Haloferax volcanii tef2 (translation elongation factor aEF-2)

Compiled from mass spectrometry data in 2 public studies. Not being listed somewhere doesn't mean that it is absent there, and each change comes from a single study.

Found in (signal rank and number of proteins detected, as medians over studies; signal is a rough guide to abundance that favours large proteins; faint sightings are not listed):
- cultured cells | #2 of 2200 (1 study)

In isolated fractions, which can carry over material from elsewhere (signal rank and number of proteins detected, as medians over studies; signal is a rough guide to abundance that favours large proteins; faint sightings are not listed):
- cultured cells, soluble fraction | #6 of 2200 (1 study)
- cultured cells, membranes | #55 of 2200 (1 study)